## Plasmodium falciparum Double-strand break repair protein MRE11 (PF3D7_0107800)

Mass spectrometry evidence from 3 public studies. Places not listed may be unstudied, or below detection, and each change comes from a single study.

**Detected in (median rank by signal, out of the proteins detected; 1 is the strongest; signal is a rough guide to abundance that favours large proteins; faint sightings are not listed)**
* gametocytes [no. 2100 of 4300 (1 study)]
* cultured cells [no. 2300 of 3800 (2 studies, 1800 to 2800)]
* asexual blood stage (Plasmodium falciparum with Homo sapiens) [no. 3000 of 5900 (1 study)]